**Mus musculus Reps1 RalBP1-associated Eps domain-containing protein 1**

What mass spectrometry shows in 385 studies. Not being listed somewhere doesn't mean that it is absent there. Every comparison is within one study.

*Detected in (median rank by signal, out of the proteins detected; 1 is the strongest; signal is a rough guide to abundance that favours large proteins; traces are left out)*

cancer-associated fibroblasts	no. 370 of 5500 (1 study)
MH22a cells	no. 770 of 6300 (1 study)
B16 cells	no. 920 of 5600 (1 study)
blood myeloid cells	no. 1100 of 6000 (1 study)
peripheral nerve	no. 850 of 2900 (1 study)
GT1-7 cells	no. 1100 of 3700 (1 study)
Th17 cells	no. 1300 of 6000 (1 study)
induced regulatory T cells	no. 1100 of 3800 (1 study)
thalamus	no. 1700 of 8800 (1 study)
leukemia stem cells	no. 1600 of 6100 (2 studies, 1500 to 1600)
spermatocytes	no. 1700 of 7000 (1 study)
natural killer cells	no. 1500 of 4600 (1 study)
CGR8 cells	no. 1800 of 6000 (1 study)
cortical thymic epithelial cells	no. 1300 of 2900 (1 study)
prefrontal cortex	no. 1800 of 5600 (4 studies, 1600 to 3100)
blood progenitor cells	no. 2200 of 8300 (1 study)
spermatogonia	no. 1900 of 5900 (2 studies, 1500 to 2200)
glomerulus	no. 1900 of 6300 (3 studies, 1900 to 2700)
embryonic cerebral cortex	no. 1900 of 6200 (2 studies, 360 to 3500)
B16-F10 cells	no. 2100 of 7400 (1 study)
late 2-cell embryo	no. 1900 of 5200 (2 studies, 1600 to 2200)
midbrain	no. 1900 of 5100 (1 study)
posterior presomitic mesoderm	no. 2300 of 7400 (1 study)
gonadal white adipocytes	no. 2300 of 7600 (1 study)
hippocampal CA pyramidal cell layer	no. 1700 of 3800 (1 study)
cerebral cortex	no. 2200 of 6500 (10 studies, middle half 1900 to 2600)
bone marrow neutrophils	no. 1800 of 4200 (1 study)
spinal cord	no. 2000 of 5300 (2 studies, 1600 to 2300)
thymus	no. 2400 of 7800 (3 studies, 2100 to 3300)
late 1-cell embryo	no. 2000 of 5200 (2 studies, 1600 to 2400)
ML-1 cells	no. 2300 of 7000 (1 study)
anterior presomitic mesoderm	no. 2400 of 7500 (1 study)
Hoxb8 progenitor cells	no. 1900 of 4800 (1 study)
lymph node T cells	no. 2400 of 7000 (1 study)
naive CD4+ T cells	no. 1900 of 4500 (1 study)
tenocytes	no. 2300 of 6200 (1 study)
somites	no. 2500 of 7500 (1 study)
bEnd.3 cells	no. 2100 of 5300 (2 studies, 1500 to 2700)
liver sinusoidal endothelial cells	no. 2300 of 6500 (1 study)
nucleus accumbens	no. 2200 of 5400 (1 study)
CD4+ T cells	no. 2500 of 7100 (6 studies, 2100 to 4200)
NSC-34 cells	no. 2400 of 6300 (1 study)
glomeruli	no. 3000 of 9700 (1 study)
olfactory bulb	no. 1800 of 3600 (3 studies, 1300 to 2600)
LLC cells	no. 2300 of 5500 (1 study)
blastocyst	no. 2000 of 4400 (3 studies, 980 to 2000)
brain	no. 2400 of 6000 (27 studies, middle half 2100 to 3100)
pluripotent stem cells	no. 2600 of 7000 (1 study)
ventral tegmental area	no. 1800 of 3200 (1 study)
striatum	no. 2400 of 5700 (7 studies, 1800 to 2800)
pancreatic islets	no. 2700 of 7200 (4 studies, 2500 to 3100)
lung tumor	no. 2400 of 5500 (1 study)
cardiac endothelial cells	no. 1500 of 2100 (1 study)
heart	no. 2400 of 5400 (4 studies, 780 to 4400)
B cells	no. 2700 of 6800 (2 studies, 1600 to 3700)
round spermatids	no. 2700 of 7000 (1 study)
frontal cortex	no. 2400 of 5400 (2 studies)
MII oocytes	no. 2400 of 5200 (2 studies, 1800 to 2900)
AML cells	no. 2500 of 5600 (1 study)
CLU177 cells	no. 2100 of 4100 (1 study)
dentate gyrus granule cell layer	no. 2000 of 3700 (1 study)
hypothalamus	no. 2600 of 6200 (6 studies, 1700 to 3300)
LM3 cells	no. 2600 of 5800 (1 study)
Neuro-2a cells	no. 2800 of 6900 (3 studies, 1200 to 2800)
liver endothelial cells	no. 2200 of 4100 (1 study)
bone marrow inflammatory monocytes	no. 2800 of 6700 (1 study)
naive CD8+ T cells	no. 2400 of 4700 (2 studies, 2300 to 2400)
neuroblastoma tumor	no. 3100 of 8200 (2 studies, 2800 to 3400)
hippocampus	no. 2500 of 5100 (26 studies, middle half 2200 to 3000)
testis	no. 2800 of 6600 (6 studies, 2200 to 5300)
cerebellum	no. 2800 of 6300 (6 studies, 2200 to 3800)
mIMCD-3 cells	no. 2500 of 5100 (2 studies, 2300 to 2700)
dentate gyrus	no. 2500 of 4700 (1 study)
embryo head	no. 3100 of 7400 (1 study)
synovial fluid cells	no. 2000 of 3100 (1 study)
hepatoma cells	no. 3300 of 8600 (1 study)
lung	no. 2900 of 6300 (14 studies, middle half 2400 to 3200)
embryonic fibroblasts	no. 2900 of 6500 (15 studies, middle half 2500 to 3800)
CD8+ T cells	no. 3000 of 6700 (12 studies, middle half 2200 to 3300)
ovary	no. 3200 of 7900 (1 study)
iKras PDAC cells	no. 2600 of 5100 (1 study)
C2C12 cells	no. 3100 of 7200 (1 study)
hematopoietic progenitor cells	no. 3000 of 6600 (1 study)
cortex	no. 2700 of 5400 (2 studies, 2500 to 3000)
cytotoxic T cells	no. 3000 of 6600 (5 studies, 2700 to 3100)
pancreas	no. 3200 of 7400 (2 studies, 3200 to 3300)
skin fibroblasts	no. 2700 of 5400 (1 study)
colon	no. 3200 of 7500 (1 study)
lung neutrophils	no. 2400 of 4000 (2 studies, 1900 to 2900)
neural retina	no. 3000 of 6200 (2 studies, 2700 to 3400)
bone marrow-derived macrophages	no. 3000 of 6200 (6 studies, 2100 to 4400)
lineage-negative bone marrow cells	no. 2500 of 4000 (1 study)
retina	no. 3000 of 5900 (6 studies, 1700 to 3800)
cortical neurons	no. 3000 of 6000 (5 studies, 2100 to 4100)
NIH-3T3 cells	no. 3100 of 6200 (4 studies, 600 to 3300)
T cells	no. 3200 of 6800 (2 studies, 3000 to 3500)
kidney	no. 3200 of 6700 (10 studies, middle half 3000 to 4500)
podocytes	no. 3400 of 7400 (1 study)
kidney glomerulus	no. 3700 of 8800 (1 study)
submandibular gland	no. 2400 of 3600 (1 study)
BMA3.1A7 cells	no. 2900 of 5500 (1 study)
mast cells	no. 3200 of 6600 (1 study)
Hoxb8-derived neutrophils	no. 2500 of 3900 (1 study)
intestine	no. 3500 of 7800 (2 studies, 3300 to 3800)
immortalized bone marrow-derived macrophages	no. 3000 of 5600 (2 studies, 2300 to 3700)
inhibitory forebrain neurons	no. 2400 of 3800 (1 study)
fibroblasts	no. 3200 of 6400 (2 studies)
preMegE bone marrow progenitors	no. 2600 of 4200 (1 study)
lung fibroblasts	no. 3400 of 7100 (1 study)
cortical neurons (Mus musculus with West Nile virus)	no. 2800 of 4800 (1 study)
embryo	no. 3100 of 5700 (1 study)
spinal cord stem cell cultures	no. 3600 of 7700 (1 study)
bone marrow monocytes	no. 2600 of 4100 (1 study)
spinal cord neural stem cells	no. 3000 of 5400 (1 study)
activated B cells	no. 3600 of 7800 (2 studies, 3400 to 3800)
Th2 cells	no. 3500 of 7200 (2 studies, 2900 to 4100)
activated splenocytes	no. 2900 of 5000 (1 study)
splenic red pulp macrophages	no. 3300 of 6400 (1 study)
Paneth cells (Mus musculus with Salmonella enterica)	no. 2800 of 4600 (1 study)
peritoneal exudate cells	no. 2900 of 4700 (1 study)
embryonic stem cells	no. 3000 of 5000 (21 studies, middle half 2600 to 3000)
Ba/F3 cells	no. 3100 of 5300 (2 studies, 2900 to 3300)
jejunum	no. 3700 of 7600 (2 studies, 2600 to 4800)
activated CD4+ T cells	no. 2900 of 4600 (2 studies, 2700 to 3100)
muscle stem cells	no. 3200 of 5900 (2 studies, 2900 to 3600)
preCFU-E bone marrow progenitors	no. 2800 of 4400 (1 study)
bone marrow pro/pre-B cells	no. 2700 of 4200 (1 study)
cardiac outflow tract	no. 3400 of 6200 (1 study)
neocortex	no. 3100 of 5100 (1 study)
MEF cells	no. 3100 of 5100 (1 study)
liver	no. 3300 of 6000 (29 studies, middle half 2900 to 3700)
sciatic nerve	no. 3000 of 4700 (2 studies, 2000 to 4000)
gastruloids	no. 3100 of 5000 (1 study)
IMG microglial cells	no. 3800 of 7700 (2 studies, 3000 to 4700)
MutuDC cells	no. 3500 of 6400 (1 study)
subcutaneous adipose tissue	no. 3500 of 6200 (2 studies, 2400 to 4600)
gonadal adipose tissue	no. 3500 of 6400 (1 study)
forebrain	no. 3900 of 7600 (1 study)
epididymal white adipose tissue	no. 3500 of 6200 (3 studies, 3300 to 4200)
Paneth cells	no. 3000 of 4600 (1 study)
visceral adipose tissue	no. 3600 of 6400 (2 studies, 2700 to 4500)
head	no. 3500 of 5800 (1 study)
marginal zone B cells	no. 3200 of 4900 (1 study)
splenic marginal zone B cells	no. 3200 of 4900 (1 study)
dorsal root ganglion	no. 3700 of 6600 (2 studies, 2100 to 5400)
cortical astrocytes	no. 3700 of 6500 (1 study)
microglia	no. 3800 of 6700 (4 studies, 2100 to 4900)
E0771 cells	no. 3600 of 6000 (1 study)
spleen	no. 4100 of 7800 (8 studies, middle half 3400 to 4400)
peritoneal mast cells	no. 3200 of 4700 (1 study)
spleen B cells	no. 3600 of 5900 (2 studies, 3500 to 3700)
heart left ventricle	no. 3300 of 5000 (1 study)
pancreatic epithelial cells	no. 3500 of 5400 (1 study)
astrocytes	no. 3900 of 6800 (2 studies, 3500 to 4400)
Hepa 1-6 cells	no. 4200 of 7800 (1 study)
primary neurons	no. 4600 of 9200 (1 study)
bone marrow	no. 4200 of 7600 (2 studies)
kidney tubules	no. 3800 of 6100 (2 studies, 3600 to 3900)
diaphragm	no. 3800 of 6100 (1 study)
peritoneal macrophages	no. 4000 of 6800 (1 study)
small cell lung cancer cells	no. 3700 of 5700 (1 study)
BV-2 cells	no. 4400 of 8100 (1 study)
femur	no. 3900 of 6200 (1 study)
cultured microglia	no. 4100 of 7000 (1 study)
spinal cord macrophages	no. 4500 of 8400 (1 study)
colon epithelium (Mus musculus with Citrobacter rodentium)	no. 3900 of 6300 (1 study)
RAW264.7 cells	no. 3600 of 5300 (3 studies, 1200 to 3800)
stomach	no. 4400 of 7700 (3 studies, 4200 to 5200)
right ventricle	no. 3600 of 5100 (1 study)
left atrium	no. 3700 of 5500 (1 study)
subcutaneous white adipose tissue	no. 3900 of 6100 (3 studies, 3800 to 4100)
right atrium	no. 3700 of 5500 (2 studies, 3600 to 3900)
large intestine	no. 4300 of 7300 (1 study)
paw skin	no. 4200 of 6900 (2 studies, 4100 to 4200)
hippocampal neurons	no. 4300 of 7300 (2 studies, 4200 to 4400)
preosteoclasts	no. 3800 of 5600 (1 study)
brown adipose tissue	no. 4100 of 6300 (2 studies, 3300 to 4900)
forearm bone	no. 4100 of 6400 (1 study)
hepatocytes	no. 4200 of 6600 (3 studies, 1700 to 4400)
N9 microglia	no. 4100 of 6300 (1 study)
adipose tissue	no. 4300 of 6500 (1 study)
γδT17 cells	no. 4200 of 6100 (1 study)
pelvis	no. 4200 of 6100 (1 study)
colon epithelial cells	no. 4600 of 6800 (3 studies, 2500 to 4900)

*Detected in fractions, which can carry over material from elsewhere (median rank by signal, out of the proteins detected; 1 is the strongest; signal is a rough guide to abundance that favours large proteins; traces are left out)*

cancer-associated fibroblasts, culture medium	no. 140 of 3400 (1 study)
E0771 LM2 cells, plasma membrane	no. 640 of 3300 (1 study)
kidney, nuclear extract	no. 1700 of 7200 (1 study)
hippocampus, cytosol	no. 1800 of 7800 (1 study)
bone marrow, cytoplasm	no. 1900 of 8000 (1 study)
lung, nuclear extract	no. 1900 of 7400 (1 study)
C2C12 cells, nucleus	no. 1700 of 5800 (1 study)
cerebral cortex, synaptoneurosomes	no. 2200 of 8600 (1 study)
striatum, synaptosomes	no. 2100 of 7800 (1 study)
bone marrow, membranes	no. 2200 of 8500 (1 study)
cerebral cortex, cytosol	no. 2200 of 8200 (1 study)

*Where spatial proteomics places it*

plasma membrane	cortical neurons

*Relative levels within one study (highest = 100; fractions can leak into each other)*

brain 100, kidney 47, liver 45
brain 100, lung 77, kidney 75, liver 65, down to large intestine 39

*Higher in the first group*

blastocyst vs full-grown oocyte [blastocysts from C57BL/6J female x PWK/PhJ male mice, cultured in vitro from 8-cell embryos vs full-grown oocytes of C57BL/6J female mice]: quantified only in Blastocyst (n=2)
sorafenib vs DMSO [C2C12 mouse myotubes]: 1.5x (n=3)
LPS (6 h) vs untreated [immortalized mouse macrophages (wild type)]: 2.8x (n=3)
Foxn1 overexpression vs GFP control, both in hypoxia [cultured mouse keratinocytes co-cultured with dermal fibroblasts]: 1.5x

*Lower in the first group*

LPS and IL-4 (24 h) vs naive [CD19+ B cells sorted from lymph nodes of adult C57BL/6 mice]: 1.5x (n=3)
CD3/CD28 activation for 48 h vs non-stimulated, empty vector [primary CD4+ T cells from mice transduced with an empty vector]: 1.6x (n=4)
CD3/CD28 stimulation for 48 h vs not stimulated, Foxk1 knockout [CD8+ T cells from wild-type mice]: 1.5x (n=4)
CYLD-deficient vs wild-type, day 3 of reprogramming [mouse embryonic fibroblasts and early iPSC colonies during reprogramming with Yamanaka factors]: 1.5x (n=3)
CYLD-deficient vs wild-type, day 4 of reprogramming [mouse embryonic fibroblasts and early iPSC colonies during reprogramming with Yamanaka factors]: 1.6x (n=3)
day 3 vs day 0 of reprogramming, CYLD-deficient [mouse embryonic fibroblasts and early iPSC colonies during reprogramming with Yamanaka factors]: 1.6x (n=3)
differentiated enterocyte-like state (Wnt inhibition with IWP-2) vs crypt-like state (Wnt stimulation with CHIR99021) [mini-gut organoids grown from mouse Lgr5+ intestinal stem cells in Matrigel]: 1.8x (n=3)
differentiated (Wnt inhibition, IWP-2) vs crypt-like (Wnt stimulation, CHIR99021) [mini-gut organoids grown in Matrigel from mouse Lgr5+ intestinal stem cells]: 1.7x (n=3)
postnatal day 15 vs day 10 [oocytes isolated from mouse ovaries]: 2.3x (n=6)
24 h 2D culture of primary hepatocytes vs whole liver [primary hepatocytes isolated from liver of adult male C57BL/6NTac mice and 2D-cultured vs liver of adult male C57BL/6NTac mice]: 3.3x (n=8)

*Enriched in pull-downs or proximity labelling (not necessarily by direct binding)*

astrocyte TurboID pull-down vs tdTomato control pull-down, both PBS-injected [streptavidin pull-downs of biotinylated proteins from cortex of adult mice with astrocyte-specific AAV expression]: 2.7x (n=3)
PKA phospho-substrate antibody pull-down vs IgG control [anti-PKA phospho-substrate (RRXS/T) pull-downs from wild-type mouse brain]: quantified only in PKA substrate IP (n=4)
FLAG-REPS1 pull-down vs FLAG-control pull-down [anti-FLAG pull-downs from differentiated mouse C2C12 myotubes]: 19x (n=6)
AP-2 alpha immunoprecipitation vs control IgG immunoprecipitation [anti-AP-2 alpha and control IgG immunoprecipitates from cerebellum of 8-week-old wild-type mice]: quantified only in AP-2 alpha IP (n=4)
AP-2α pull-down vs control IgG [anti-AP-2α pull-downs from embryonic mouse telencephalon (cortex) lysates vs anti-IgG pull-downs from embryonic mouse telencephalon (cortex) lysates]: quantified only in AP-2α pull-down (n=5)
anti-SPOCD1 IP from K464A mutant testes vs control rabbit serum IP [immunoprecipitates from E16.5 foetal testes of mice]: quantified only in SPOCD1 IP K464A (n=3)
BIN1 isoform 1-TurboID vs cytosolic TurboID proximity labeling [streptavidin pull-downs of TurboID-biotinylated proteins from hippocampus-cortex of adult C57BL/6J mice expressing TurboID in neurons after 5 days of biotin in drinking water]: 2.1x (n=9)
BirA*-β-Pix proximity labelling vs BirA* control [streptavidin pull-downs of biotinylated proteins from mouse im-PSC-C2 pancreatic fibroblasts]: quantified only in β-Pix bait (n=3)
BirA*-p130Cas proximity labelling vs BirA* alone [streptavidin pull-downs of biotinylated proteins from mouse im-PSC-C2 pancreatic fibroblasts]: quantified only in p130Cas bait (n=3)
anti-Neuroligin 2 IP vs anti-Gria2/3 control IP [immunoprecipitates from mouse olfactory bulb extract]: 4.5x (n=4)
Anxa1-Cre APEX2 pull-down vs Cre-negative control, Lrrk2 G2019S vehicle [streptavidin pull-downs of APEX2-biotinylated proteins from the striatum of adult mice with Anxa1-Cre-targeted dopamine axons]: 20x (n=3)
Anxa1-Cre APEX2 pull-down vs Cre-negative control, Lrrk2 G2019S vehicle [streptavidin pull-downs of APEX2-biotinylated proteins from the substantia nigra pars compacta of adult mice with Anxa1-Cre-targeted dopamine neurons]: quantified only in G2019S vehicle (n=3)

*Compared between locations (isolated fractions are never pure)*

cTECs vs mTECs [Mus musculus]: 1.3x higher (n=3)
dorsal spinal cord vs dorsal root ganglia [Mus musculus]: 1.7x higher (n=6)
kidney vs brain [Mus musculus]: 2.2x lower (n=2)
kidney vs liver, ZT7 [Mus musculus nuclear extract]: 1.7x higher (n=3)
liver vs brain [Mus musculus]: 2.2x lower (n=2)
liver vs brain [Mus musculus]: 1.6x lower (n=2)
lung vs liver, ZT7 [Mus musculus nuclear extract]: 1.5x higher (n=3)
nucleus vs whole cell input [mouse neural stem cells]: 1.5x higher (n=4)
nucleus vs cytosol [mouse neural stem cells]: 1.5x higher (n=4)
thymus vs spleen [Mus musculus]: 1.9x higher (n=3)

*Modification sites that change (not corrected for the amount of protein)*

S145 phosphorylation (O54916): pilocarpine-induced status epilepticus vs mock treatment, both 4 h after, diazepam given to both [hippocampus of adult male C57BL/6N mice]: 1.4x higher (n=4)
S154 phosphorylation (O54916): long-acting glucagon analogue vs vehicle, chow diet [liver of mice]: 3.2x higher (n=4)
S162 phosphorylation (O54916): 6 h of epiblast-like cell induction vs untreated [mouse embryonic stem cells (E14TG2a) differentiated towards epiblast-like cells]: quantified only in 6 h (n=4)
S162 and/or S166 phosphorylation (O54916): JAK2 V617F vs wild-type JAK2, both untreated [mouse Ba/F3 pro-B cells expressing JAK2]: 1.6x lower (n=4)
S166 and/or S174 phosphorylation (O54916): 32 °C vs 37 °C, both in 350 mOsm/l medium [quiescent primary lung fibroblasts from mice, grown to confluence in culture]: 1.4x higher (n=2)
S170 phosphorylation (O54916): JAK2 V617F vs wild-type JAK2, both untreated [mouse Ba/F3 pro-B cells expressing JAK2]: 1.7x lower (n=4)
S170 phosphorylation (O54916): long-acting glucagon analogue vs vehicle, chow diet [liver of mice]: 2x higher (n=4)
S174 phosphorylation (O54916): long-acting glucagon analogue vs vehicle, chow diet [liver of mice]: 1.6x higher (n=4)
S272 phosphorylation (O54916): 4OHT induction of cRAF-ErT2 (2 h) vs non-induced, both with DMSO [Erk1-knockout, Erk2-null mouse embryonic stem cells expressing analogue-sensitive Erk2 Q103A and inducible cRAF-ErT2]: 1.5x higher (n=3)
S272 phosphorylation (O54916): 1-NM-PP1 vs DMSO pretreatment, both with 4OHT induction [Erk1-knockout, Erk2-null mouse embryonic stem cells expressing analogue-sensitive Erk2 Q103A and inducible cRAF-ErT2]: 1.6x lower (n=3)
S272 phosphorylation (O54916): long-acting glucagon analogue vs vehicle, chow diet [liver of mice]: 2x higher (n=4)
S274 phosphorylation (O54916): HBSS starvation (1 h) vs fed DMEM, in ULK1-re-expressing cells [ULK1/ULK2 double knockout mouse embryonic fibroblasts]: 3.2x lower (n=5)
S475 phosphorylation (O54916): dexamethasone vs untreated, both insulin-stimulated [mouse 3T3-L1 adipocytes differentiated in culture]: 24x higher (n=4)
S475 phosphorylation (O54916): MEK inhibitor vs DMSO [mouse Ba/F3 pro-B cells expressing JAK2 V617F]: 1.9x lower (n=4)
S482 phosphorylation (O54916): JAK2 V617F vs wild-type JAK2, both untreated [mouse Ba/F3 pro-B cells expressing JAK2]: 4.2x lower (n=4)
S482 phosphorylation (O54916): ruxolitinib and EPO vs EPO alone, wild-type JAK2 [mouse Ba/F3 pro-B cells expressing JAK2]: 2.4x lower (n=4)
S482 phosphorylation (O54916): 6 h of epiblast-like cell induction vs untreated [mouse embryonic stem cells (E14TG2a) differentiated towards epiblast-like cells]: 5.8x lower (n=4)
S482 phosphorylation (O54916): 24 h of epiblast-like cell induction vs untreated [mouse embryonic stem cells (E14TG2a) differentiated towards epiblast-like cells]: 5.6x lower (n=4)
S482 phosphorylation (O54916): 72 h of epiblast-like cell induction vs untreated [mouse embryonic stem cells (E14TG2a) differentiated towards epiblast-like cells]: 5.4x lower (n=4)
S482 phosphorylation (O54916): Fgfr2 lacking exon 18 overexpression vs GFP [mouse NMuMG mammary epithelial cells stably expressing the indicated construct]: 1.6x higher (n=4)
S536 phosphorylation (O54916): insulin (100 nM, 10 min) vs no insulin, in control cells [mouse 3T3-L1 adipocytes differentiated in culture]: 3.1x higher (n=6)
S536 phosphorylation (O54916): insulin (100 nM, 10 min) vs no insulin, in MPQ-treated cells [mouse 3T3-L1 adipocytes differentiated in culture]: 3.1x higher (n=4)
S536 phosphorylation (O54916): quizartinib (24 h) vs untreated [mouse Ba/F3 cells expressing FLT3-ITD with the insertion in the tyrosine kinase domain]: 6.8x lower (n=4)
S536 phosphorylation (O54916): 32 °C vs 37 °C, both in 350 mOsm/l medium [quiescent primary lung fibroblasts from mice, grown to confluence in culture]: 1.4x higher (n=2)
S539 phosphorylation (O54916): insulin stimulation vs no insulin, both untreated [3T3-L1 adipocytes differentiated in culture from fibroblasts]: 2.3x lower (n=4)
S539 phosphorylation (O54916): insulin (100 nM, 10 min) vs no insulin, in control cells [mouse 3T3-L1 adipocytes differentiated in culture]: 2.8x higher (n=6)
S539 phosphorylation (O54916): antimycin A vs untreated, both insulin-stimulated [mouse 3T3-L1 adipocytes differentiated in culture]: 2.7x lower (n=4)
S539 phosphorylation (O54916): ruxolitinib and EPO vs EPO alone, wild-type JAK2 [mouse Ba/F3 pro-B cells expressing JAK2]: 3.3x higher (n=4)
S539 phosphorylation (O54916): HBSS starvation (1 h) vs fed DMEM, in ULK1-re-expressing cells [ULK1/ULK2 double knockout mouse embryonic fibroblasts]: 2.6x higher (n=5)
S555 phosphorylation (O54916): long-acting glucagon analogue vs vehicle, wild type on high-fat diet [liver of mice]: 2.7x higher (n=4)
S561 phosphorylation (O54916): JAK2 V617F vs wild-type JAK2, both untreated [mouse Ba/F3 pro-B cells expressing JAK2]: 2.6x lower (n=4)
S674 phosphorylation (O54916): high KCl (56 mM, 5 min) vs low KCl (5.6 mM, 5 min) [cultured hippocampal neurons from mouse embryos (DIV21)]: 2.7x higher (n=4)
S708 phosphorylation (O54916): insulin stimulation vs no insulin, both untreated [3T3-L1 adipocytes differentiated in culture from fibroblasts]: 3.2x higher (n=4)
S708 phosphorylation (O54916): insulin (100 nM, 10 min) vs no insulin, in control cells [mouse 3T3-L1 adipocytes differentiated in culture]: 3.6x higher (n=6)
S708 phosphorylation (O54916): insulin (100 nM, 10 min) vs no insulin, in chronic insulin-treated cells [mouse 3T3-L1 adipocytes differentiated in culture]: 2.6x higher (n=4)
S708 phosphorylation (O54916): insulin (100 nM, 10 min) vs no insulin, in dexamethasone-treated cells [mouse 3T3-L1 adipocytes differentiated in culture]: 2.6x higher (n=4)
S708 phosphorylation (O54916): insulin (100 nM, 10 min) vs no insulin, in TNF-treated cells [mouse 3T3-L1 adipocytes differentiated in culture]: 2.5x higher (n=4); this study has 3 more such comparisons
S708 phosphorylation (O54916): ruxolitinib and EPO vs EPO alone, wild-type JAK2 [mouse Ba/F3 pro-B cells expressing JAK2]: 3x lower (n=4)
S708 phosphorylation (O54916): Ybx1 shRNA knockdown vs non-targeting shRNA [mouse Ba/F3 pro-B cells expressing JAK2 V617F]: 1.6x lower (n=4)
S708 phosphorylation (O54916): quizartinib (24 h) vs untreated [mouse Ba/F3 cells expressing FLT3-ITD with the insertion in the juxtamembrane domain]: 2.1x lower (n=4)
S708 phosphorylation (O54916): HBSS starvation (1 h) vs fed DMEM, in ULK1-re-expressing cells [ULK1/ULK2 double knockout mouse embryonic fibroblasts]: 1.6x lower (n=5)
S708 phosphorylation (O54916): 4OHT induction of cRAF-ErT2 (2 h) vs non-induced, both with DMSO [Erk1-knockout, Erk2-null mouse embryonic stem cells expressing analogue-sensitive Erk2 Q103A and inducible cRAF-ErT2]: 2.5x higher (n=3)
S708 phosphorylation (O54916): 450 mOsm/l medium vs 350 mOsm/l control, both at 37 °C [quiescent primary lung fibroblasts from mice, grown to confluence in culture]: 1.3x lower (n=2)
S708 phosphorylation (O54916): full-length Fgfr2 overexpression vs GFP [mouse NMuMG mammary epithelial cells stably expressing the indicated construct]: 2.4x higher (n=4)
S708 phosphorylation (O54916): Fgfr2 lacking exon 18 overexpression vs GFP [mouse NMuMG mammary epithelial cells stably expressing the indicated construct]: 2.4x higher (n=4)
S708 phosphorylation (O54916): norepinephrine (30 min) vs untreated [isolated pancreatic islets of mice]: 1.3x lower (n=3)
T481 phosphorylation (O54916): insulin (100 nM, 10 min) vs no insulin, in dexamethasone-treated cells [mouse 3T3-L1 adipocytes differentiated in culture]: 4.3x higher (n=4)
T481 phosphorylation (O54916): dexamethasone vs untreated, both insulin-stimulated [mouse 3T3-L1 adipocytes differentiated in culture]: 5.4x higher (n=4)
T481 phosphorylation (O54916): JAK2 V617F vs wild-type JAK2, both untreated [mouse Ba/F3 pro-B cells expressing JAK2]: 3x higher (n=4)
T481 phosphorylation (O54916): 30 min of epiblast-like cell induction vs untreated [mouse embryonic stem cells (E14TG2a) differentiated towards epiblast-like cells]: 18x higher (n=4)
T538 phosphorylation (O54916): dexamethasone vs untreated, both unstimulated [mouse 3T3-L1 adipocytes differentiated in culture]: 3.2x lower (n=4)
T538 phosphorylation (O54916): 32 °C vs 37 °C, both in 350 mOsm/l medium [quiescent primary lung fibroblasts from mice, grown to confluence in culture]: 2x higher (n=2)
Y126 phosphotyrosine (O54916): Fgfr2 lacking exon 18 vs full-length Fgfr2 [mouse NMuMG mammary epithelial cells stably expressing the indicated construct]: 4.7x higher (n=3)